## Drosophila melanogaster CG2614 eEF1A lysine and N-terminal methyltransferase homolog

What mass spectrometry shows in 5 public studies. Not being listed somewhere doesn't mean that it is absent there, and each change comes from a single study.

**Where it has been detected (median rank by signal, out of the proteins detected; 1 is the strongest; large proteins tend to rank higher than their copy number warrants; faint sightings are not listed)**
preblastoderm embryo extract	rank 1400 of 2500 (1 study)
S2R+ cells	rank 1900 of 4200 (1 study)
prepupa	rank 3500 of 6900 (1 study)
larva	rank 3400 of 5000 (1 study)

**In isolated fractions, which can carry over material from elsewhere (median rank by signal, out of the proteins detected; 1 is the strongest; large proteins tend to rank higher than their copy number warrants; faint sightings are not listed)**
L2-4 cells, soluble nuclear extract	rank 1100 of 3800 (1 study)

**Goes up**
P. entomophila infection (16 h) vs uninfected [dissected guts of adult male Drosophila melanogaster]: 1.6× (n=5)
P. entomophila infection (16 h) vs uninfected [dissected guts of adult female Drosophila melanogaster]: 2.5× (n=5)